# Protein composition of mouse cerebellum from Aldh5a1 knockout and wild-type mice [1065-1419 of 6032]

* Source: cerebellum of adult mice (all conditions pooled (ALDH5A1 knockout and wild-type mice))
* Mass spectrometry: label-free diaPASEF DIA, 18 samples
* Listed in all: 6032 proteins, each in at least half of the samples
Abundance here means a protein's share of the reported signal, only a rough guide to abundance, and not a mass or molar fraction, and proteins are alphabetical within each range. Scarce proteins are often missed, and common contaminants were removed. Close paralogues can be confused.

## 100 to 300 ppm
Abhd16a (Phosphatidylserine lipase ABHD16A); Acaa1a (3-ketoacyl-CoA thiolase A, peroxisomal); Acadvl (Very long-chain specific acyl-CoA dehydrogenase, mitochondrial); Acin1 (Apoptotic chromatin condensation inducer in the nucleus); Acot13 (Acyl-coenzyme A thioesterase 13); Acox1 (Peroxisomal acyl-coenzyme A oxidase 1); Adam22 (Disintegrin and metalloproteinase domain-containing protein 22); Adap1 (ArfGAP with dual PH domains 1); Add2 (Beta-adducin); Adss2 (Adenylosuccinate synthetase isozyme 2); Agk (Acylglycerol kinase, mitochondrial); Aimp1 (Aminoacyl tRNA synthase complex-interacting multifunctional protein 1); Akap12 (A-kinase anchor protein 12); Akr1b1 (Aldo-keto reductase family 1 member B1); Amn1 (Protein AMN1 homolog); Ank1 (Ankyrin-1); Anp32e (Acidic leucine-rich nuclear phosphoprotein 32 family member); Ap1g1 (AP-1 complex subunit gamma-1); Ap2m1 (AP-2 complex subunit mu); Api5 (Apoptosis inhibitor 5); Appl1 (DCC-interacting protein 13-alpha); Arf4 (ADP-ribosylation factor 4); Arf6 (ADP-ribosylation factor 6).
Arfgap2 (ADP-ribosylation factor GTPase-activating protein 2); Arl6ip1 (ADP-ribosylation factor-like protein 6-interacting protein 1); Atad3a (ATPase family AAA domain-containing protein 3A); Atl1 (Atlastin-1); Atp2b4 (Calcium-transporting ATPase); Atp6v1g1 (V-type proton ATPase subunit G 1); Atp6v1h (V-type proton ATPase subunit H); Atxn10 (Ataxin-10); Atxn2l (Ataxin-2-like protein); Auh (Methylglutaconyl-CoA hydratase, mitochondrial); Baiap2 (BAR/IMD domain-containing adapter protein 2); Bcas1 (Breast carcinoma-amplified sequence 1 homolog); Bcat1 (Branched-chain-amino-acid aminotransferase); Bclaf1 (Bcl-2-associated transcription factor 1); Blmh (Bleomycin hydrolase); Blvra (Biliverdin reductase A); Bphl (Serine hydrolase BPHL); Brk1 (Protein BRICK1); C1qbp (Complement component 1 Q subcomponent-binding protein, mitochondrial); Ca14 (Carbonic anhydrase 14); Cadm1 (Cell adhesion molecule 1); Camk2d (Calcium/calmodulin-dependent protein kinase type II subunit delta); Cask (Peripheral plasma membrane protein CASK).
Casp3 (Caspase-3); Cbln1 (Cerebellin-1); Cbx1 (Chromobox protein homolog 1); Cd9 (CD9 antigen); Cdipt (CDP-diacylglycerol--inositol 3-phosphatidyltransferase); Celf2 (CUGBP Elav-like family member 2); Cfdp1 (Craniofacial development protein 1); Chd4 (Chromodomain-helicase-DNA-binding protein 4); Chl1 (Neural cell adhesion molecule L1-like protein); Chmp1b2 (Charged multivesicular body protein 1B2); Chmp4b (Charged multivesicular body protein 4b); Chmp5 (Charged multivesicular body protein 5); Clic1 (Chloride intracellular channel protein 1); Cmas (N-acylneuraminate cytidylyltransferase); Cmtm5 (CKLF-like MARVEL transmembrane domain-containing protein 5); Cntnap1 (Contactin-associated protein 1); Copb1 (Coatomer subunit beta); Copb2 (Coatomer subunit beta'); Copg1 (Coatomer subunit gamma-1); Cops6 (COP9 signalosome complex subunit 6); Coro1a (Coronin-1A); Coro1c (Coronin-1C); Cse1l (Exportin-2).
Csnk2b (Casein kinase II subunit beta); Cst3 (Cystatin-C); Ctbp2 (C-terminal-binding protein 2); Ctnna2 (Catenin alpha-2); Ctnnb1 (Catenin beta-1); Cul3 (Cullin-3); Cygb (Cytoglobin); Dbnl (Drebrin-like protein); Dclk2 (Serine/threonine-protein kinase DCLK2); Dctn3 (Dynactin subunit 3); Ddb1 (DNA damage-binding protein 1); Ddost (Dolichyl-diphosphooligosaccharide--protein glycosyltransferase 48 kDa subunit); Ddx6 (Probable ATP-dependent RNA helicase DDX6); Dek (Protein DEK); Dgkz (Diacylglycerol kinase); Dhx40 (Probable ATP-dependent RNA helicase DHX40); Dlg4 (Disks large homolog 4); Dmtn (Dematin); Dnajc6 (Auxilin); Dnm2 (Dynamin-2); Dnm3 (Dynamin-3); Dnpep (Aspartyl aminopeptidase); Dync1i1 (Cytoplasmic dynein 1 intermediate chain 1).
Dync1li2 (Cytoplasmic dynein 1 light intermediate chain 2); Ebp (3-beta-hydroxysteroid-Delta(8),Delta(7)-isomerase); Eif1ax (Eukaryotic translation initiation factor 1A, X-chromosomal); Eif3c (Eukaryotic translation initiation factor 3 subunit C); Eif3d (Eukaryotic translation initiation factor 3 subunit D); Eif3g (Eukaryotic translation initiation factor 3 subunit G); Eif3k (Eukaryotic translation initiation factor 3 subunit K); Eif4e (Eukaryotic translation initiation factor 4E); Emc4 (ER membrane protein complex subunit 4); Ensa (Alpha-endosulfine); Epb41 (Protein 4.1); Epm2aip1 (EPM2A-interacting protein 1); Erlin2 (Erlin-2); F6RPJ9; Fabp3 (Fatty acid-binding protein, heart); Faf2 (FAS-associated factor 2); Farsb (Phenylalanine--tRNA ligase beta subunit); Fermt2 (Fermitin family homolog 2); Fis1 (Mitochondrial fission 1 protein); Fkbp1b (Peptidyl-prolyl cis-trans isomerase FKBP1B); Fth1 (Ferritin heavy chain); G3bp2 (Ras GTPase-activating protein-binding protein 2); Gabbr1 (Gamma-aminobutyric acid type B receptor subunit 1).
Gabrb2 (Gamma-aminobutyric acid receptor subunit beta-2); Ganab (Neutral alpha-glucosidase AB); Gatd1 (Glutamine amidotransferase-like class 1 domain-containing protein 1); Gdap1 (Ganglioside-induced differentiation-associated protein 1); Gde1 (Glycerophosphodiester phosphodiesterase 1); Git2 (GIT ArfGAP 2); Gja1 (Gap junction alpha-1 protein); Glrx (Glutaredoxin-1); Glrx5 (Glutaredoxin-related protein 5, mitochondrial); Gm20521 (Bcl-2-like protein 2); Gm49510 (SH3 domain-binding protein 1); Gmfb (Glia maturation factor beta); Gmps (GMP synthase [glutamine-hydrolyzing]); Gnai1 (Guanine nucleotide-binding protein G(i) subunit alpha-1); Gnas (Guanine nucleotide-binding protein G(s) subunit alpha isoforms short); Gnb5 (Guanine nucleotide-binding protein subunit beta-5); Gng13 (Guanine nucleotide-binding protein G(I)/G(S)/G(O) subunit gamma-13); Gps1 (COP9 signalosome complex subunit 1); Gpx1 (Glutathione peroxidase 1); Gpx4 (Phospholipid hydroperoxide glutathione peroxidase GPX4); Grhpr (Glyoxylate reductase/hydroxypyruvate reductase); Gspt2 (Eukaryotic peptide chain release factor GTP-binding subunit ERF3B); Gsr (Glutathione reductase, mitochondrial).
Gtf2a1 (Transcription initiation factor IIA subunit 1); Hacd3 (Very-long-chain (3R)-3-hydroxyacyl-CoA dehydratase 3); Hdhd2 (Haloacid dehalogenase-like hydrolase domain-containing protein 2); Hibadh (3-hydroxyisobutyrate dehydrogenase, mitochondrial); Hnrnpll (Heterogeneous nuclear ribonucleoprotein L-like); Hnrnpul1 (Heterogeneous nuclear ribonucleoprotein U-like protein 1); Hpx (Hemopexin); Hsbp1 (Heat shock factor-binding protein 1); Hsph1 (Heat shock protein 105 kDa); Hyou1 (Hypoxia up-regulated protein 1); Icmt (Protein-S-isoprenylcysteine O-methyltransferase); Igsf21 (Immunoglobulin superfamily member 21); Ilf2 (Interleukin enhancer-binding factor 2); Ilf3 (Interleukin enhancer-binding factor 3); Inpp1 (Inositol polyphosphate 1-phosphatase); Iqsec1 (IQ motif and Sec7 domain 1); Kcnc3 (Voltage-gated potassium channel KCNC3); Kiaa0513 (Uncharacterized protein KIAA0513); Klc1 (Kinesin light chain); Klc2 (Kinesin light chain); Kras (GTPase KRas); Krt8 (Keratin, type II cytoskeletal 8); Lancl2 (LanC-like protein 2).
Lbh (Protein LBH); Lgals1 (Galectin-1); Lgalsl (Galectin-related protein); Lin7c (Protein lin-7 homolog C); Llgl1 (Lethal(2) giant larvae protein homolog 1); Lman2 (Vesicular integral-membrane protein VIP36); Lnpk (Endoplasmic reticulum junction formation protein lunapark); Lrp1 (Prolow-density lipoprotein receptor-related protein 1); Lsm3 (U6 snRNA-associated Sm-like protein LSm3); Lsm8 (U6 snRNA-associated Sm-like protein LSm8); Luc7l2 (Putative RNA-binding protein Luc7-like 2); Magoh/Magohb (Protein mago nashi homolog); Maoa (Amine oxidase [flavin-containing] A); Map2k2 (Dual specificity mitogen-activated protein kinase kinase 2); Mccc1 (Methylcrotonoyl-CoA carboxylase subunit alpha, mitochondrial); Med16 (Mediator of RNA polymerase II transcription subunit 16); Metap2 (Methionine aminopeptidase 2); Mpp2 (MAGUK p55 subfamily member 2); Mpp3 (Membrane associated guanylate kinase-like protein); Msn (Moesin); Mt-Cyb (Cytochrome b); Mt1 (Metallothionein-1); Mt2 (Metallothionein-2).
Mthfd1 (C-1-tetrahydrofolate synthase, cytoplasmic); Mtx2 (Metaxin-2); Myo6 (Unconventional myosin-VI); Naa15 (N(alpha)-acetyltransferase 15, NatA auxiliary subunit); Nae1 (NEDD8-activating enzyme E1 regulatory subunit); Nans (N-acetylneuraminate-9-phosphate synthase); Nap1l1 (Nucleosome assembly protein 1-like 1); Napg (Gamma-soluble NSF attachment protein); Nars1 (Asparagine--tRNA ligase, cytoplasmic); Naxd (ATP-dependent (S)-NAD(P)H-hydrate dehydratase); Naxe (NAD(P)H-hydrate epimerase); Nbea (Neurobeachin); Ndufa3 (NADH dehydrogenase [ubiquinone] 1 alpha subcomplex subunit 3); Ndufs4 (NADH dehydrogenase [ubiquinone] iron-sulfur protein 4, mitochondrial); Ndufs5 (NADH dehydrogenase [ubiquinone] iron-sulfur protein 5); Ndufv3 (NADH:ubiquinone oxidoreductase core subunit V3); Nedd4 (E3 ubiquitin-protein ligase NEDD4); Negr1 (Neuronal growth regulator 1); Nfix (Nuclear factor 1 X-type); Nmral1 (NmrA-like family domain-containing protein 1); Nos1 (Nitric oxide synthase 1); Nova1 (RNA-binding protein Nova-1); Nras (GTPase NRas).
Nrcam (Neuronal cell adhesion molecule); Nt5c (5'(3')-deoxyribonucleotidase, cytosolic type); Nt5dc3 (5'-nucleotidase domain-containing protein 3); Ociad1 (OCIA domain-containing protein 1); Opa1 (Dynamin-like GTPase OPA1, mitochondrial); Oxr1 (Oxidation resistance protein 1); Pafah1b3 (Platelet-activating factor acetylhydrolase IB subunit alpha1); Pak2 (Serine/threonine-protein kinase PAK 2); Pdcd5 (Programmed cell death protein 5); Pdcd6 (Programmed cell death protein 6); Pdhx (Pyruvate dehydrogenase protein X component, mitochondrial); Pfdn1 (Prefoldin subunit 1); Pfkp (ATP-dependent 6-phosphofructokinase, platelet type); Pggt1b (Geranylgeranyl transferase type-1 subunit beta); Pgm2l1 (Glucose 1,6-bisphosphate synthase); Pip5k1c (1-phosphatidylinositol-4-phosphate 5-kinase); Plcb1 (1-phosphatidylinositol 4,5-bisphosphate phosphodiesterase beta-1); Plcb4 (1-phosphatidylinositol 4,5-bisphosphate phosphodiesterase); Plec (Plectin); Plxna4 (Plexin-A4); Plxnb2 (Plexin-B2); Pnpo (Pyridoxine-5'-phosphate oxidase); Ppif (Peptidyl-prolyl cis-trans isomerase F, mitochondrial).
Ppme1 (Protein phosphatase methylesterase 1); Ppp1r1b (Protein phosphatase 1 regulatory subunit 1B); Ppp2ca (Serine/threonine-protein phosphatase 2A catalytic subunit alpha isoform); Ppp5c (Serine/threonine-protein phosphatase 5); Prelp (Prolargin); Prkar1b (cAMP-dependent protein kinase type I-beta regulatory subunit); Prkar2b (cAMP-dependent protein kinase type II-beta regulatory subunit); Prkg2 (cGMP-dependent protein kinase); Prps1 (Ribose-phosphate pyrophosphokinase 1); Prxl2b (Prostamide/prostaglandin F synthase); Psd3 (PH and SEC7 domain-containing protein 3); Psma2 (Proteasome subunit alpha type-2); Psmb7 (Proteasome subunit beta type-7); Psmb8 (Proteasome subunit beta type-8); Psmc2 (26S proteasome regulatory subunit 7); Psmc3 (26S proteasome regulatory subunit 6A); Psmc4 (26S proteasome regulatory subunit 6B); Psmc5 (26S proteasome regulatory subunit 8); Psmd4 (26S proteasome non-ATPase regulatory subunit 4); Psmd7 (26S proteasome non-ATPase regulatory subunit 7); Ptbp1 (Polypyrimidine tract-binding protein 1); Ptms (Parathymosin); Pzp (Pregnancy zone protein).
Qki (KH domain-containing RNA-binding protein QKI); Rab18 (Ras-related protein Rab-18); Rabif (Guanine nucleotide exchange factor MSS4); Rad23b (UV excision repair protein RAD23 homolog B); Raly (RNA-binding protein Raly); Rars1 (Arginine--tRNA ligase, cytoplasmic); Rbbp9 (Serine hydrolase RBBP9); Rbfox3 (RNA binding protein fox-1 homolog 3); Rbm39 (RNA-binding protein 39); Rgs6 (Regulator of G-protein signaling 6); Rock2 (Rho-associated protein kinase); Rogdi (Protein rogdi homolog); Rpl35a (Large ribosomal subunit protein eL33); Rpn2 (Dolichyl-diphosphooligosaccharide--protein glycosyltransferase subunit 2); Rps29 (Small ribosomal subunit protein uS14); Rrbp1 (Ribosome-binding protein 1); RTRAF (RNA transcription, translation and transport factor protein); Ruvbl1 (RuvB-like 1); S100a10 (Protein S100-A10); S100a13 (Protein S100-A13); Sacm1l (Phosphatidylinositol-3-phosphatase SAC1); Sar1a (small monomeric GTPase); Sar1b (Small COPII coat GTPase SAR1B).
Scai (Protein SCAI); Scn1b (Sodium channel regulatory subunit beta-1); Scn2a (Sodium channel protein type 2 subunit alpha); Sec22b (Vesicle-trafficking protein SEC22b); Sec23a (Protein transport protein Sec23A); Selenom (Selenoprotein M); Serpina1d (Alpha-1-antitrypsin 1-4); Sfxn3 (Sideroflexin-3); Shank2 (SH3 and multiple ankyrin repeat domains protein 2); Shmt2 (Serine hydroxymethyltransferase, mitochondrial); Slc16a1 (Monocarboxylate transporter 1); Slc25a1 (Tricarboxylate transport protein, mitochondrial); Slc25a18 (Mitochondrial glutamate carrier 2); Slc4a10 (Sodium-driven chloride bicarbonate exchanger); Slc7a5 (Large neutral amino acids transporter small subunit 1); Slc8a2 (Sodium/calcium exchanger 2); Sms (Spermine synthase); Smu1 (WD40 repeat-containing protein SMU1); Sncg (Gamma-synuclein); Snd1 (Staphylococcal nuclease domain-containing protein 1); Snrnp200 (U5 small nuclear ribonucleoprotein 200 kDa helicase); Snrpb (Small nuclear ribonucleoprotein-associated protein B); Snrpd3 (Small nuclear ribonucleoprotein Sm D3).
Sparc (SPARC); Spr (Sepiapterin reductase); Src (Proto-oncogene tyrosine-protein kinase Src); Srm (Spermidine synthase); Srsf2 (Serine/arginine-rich splicing factor 2); Srsf4 (Serine/arginine-rich splicing factor 4); Strap (Serine-threonine kinase receptor-associated protein); Strn3 (Striatin-3); Stub1 (E3 ubiquitin-protein ligase CHIP); Stx12 (Syntaxin-12); Stx1a (Syntaxin-1A); Stx7 (Syntaxin-7); Stxbp5 (Syntaxin-binding protein 5); Sub1 (Activated RNA polymerase II transcriptional coactivator p15); Sv2b (Synaptic vesicle glycoprotein 2B); Syt2 (Synaptotagmin); Tcerg1 (Transcription elongation regulator 1); Thop1 (Thimet oligopeptidase); Thumpd1 (THUMP domain-containing protein 1); Timm50 (Mitochondrial import inner membrane translocase subunit TIM50); Tjp2 (Tight junction protein 2); Tmem35a (Novel acetylcholine receptor chaperone); Tmsb10 (Thymosin beta-10).
Tmx1 (Thioredoxin-related transmembrane protein 1); Tmx2 (Thioredoxin-related transmembrane protein 2); Tom1l2 (TOM1-like protein 2); Top2b (DNA topoisomerase 2-beta); Tpp2 (Tripeptidyl-peptidase 2); Tra2b (Transformer-2 protein homolog beta); Trappc3 (Trafficking protein particle complex subunit 3); Trnt1 (CCA tRNA nucleotidyltransferase 1, mitochondrial); Tsc22d1 (TSC22 domain family protein 1); Tsnax (Translin-associated protein X); Tspan7 (Tetraspanin-7); Txnl1 (Thioredoxin-like protein 1); U2af1 (Splicing factor U2AF 35 kDa subunit); U2af2 (Splicing factor U2AF 65 kDa subunit); Uba3 (NEDD8-activating enzyme E1 catalytic subunit); Ube3a (Ubiquitin-protein ligase E3A); Ubl4a (Ubiquitin-like protein 4A); Ufd1 (Ubiquitin recognition factor in ER-associated degradation protein 1); Ugt8 (2-hydroxyacylsphingosine 1-beta-galactosyltransferase); Uqcrh (Cytochrome b-c1 complex subunit 6, mitochondrial); Urm1 (Ubiquitin-related modifier 1); Vamp2 (Vesicle-associated membrane protein 2); Vars1 (Valine--tRNA ligase).
Vat1 (Synaptic vesicle membrane protein VAT-1 homolog); Vcl (Vinculin); Vps25 (Vacuolar protein-sorting-associated protein 25); Wars1 (Tryptophan--tRNA ligase, cytoplasmic); Wbp2 (WW domain-binding protein 2); Wdr45 (WD repeat domain phosphoinositide-interacting protein 4); Xpnpep1 (Xaa-Pro aminopeptidase 1); Zc2hc1a (Zinc finger C2HC domain-containing protein 1A); Zfp91 (E3 ubiquitin-protein ligase ZFP91); Znf428 (Zinc finger protein 428).